# UL49 (Tegument protein VP22), Human herpesvirus 1 [P10233]

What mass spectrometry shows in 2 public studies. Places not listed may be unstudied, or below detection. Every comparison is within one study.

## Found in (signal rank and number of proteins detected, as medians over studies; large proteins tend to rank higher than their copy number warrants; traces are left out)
- monocyte-derived mature dendritic cells (Homo sapiens with Human alphaherpesvirus 1)  rank 120 of 3900 (1 study)
- mature monocyte-derived dendritic cells (Homo sapiens with human herpesvirus 2)  rank 120 of 3800 (1 study)
- monocyte-derived mature dendritic cells (Homo sapiens with Human alphaherpesvirus 2)  rank 160 of 3900 (1 study)
- mature monocyte-derived dendritic cells (Homo sapiens with human herpesvirus 1)  rank 180 of 3800 (1 study)
- iPSC-derived neurons (Homo sapiens with Human alphaherpesvirus 1)  rank 2200 of 8400 (1 study)

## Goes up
- human iPSC-derived (KOLF2.1J) neurons differentiated for 21 days; HSV-1 (MOI 0.1, 5 days) vs mock infection: 22-fold (n=3)
- human iPSC-derived (KOLF2.1J) neurons differentiated for 21 days; HSV-1 (MOI 1, 5 days) vs mock infection: 18-fold (n=3)
- human iPSC-derived (KOLF2.1J) neurons differentiated for 21 days; HSV-1 (MOI 5, 5 days) vs mock infection: 21-fold (n=3)
- monocyte-derived mature dendritic cells generated in culture from human blood; HSV-1 infection (8 h) vs mock infection: quantified only in HSV-1 8 h (n=3)
- monocyte-derived mature dendritic cells generated in culture from human blood; HSV-2 infection (16 h) vs mock infection: quantified only in HSV-2 16 h (n=3)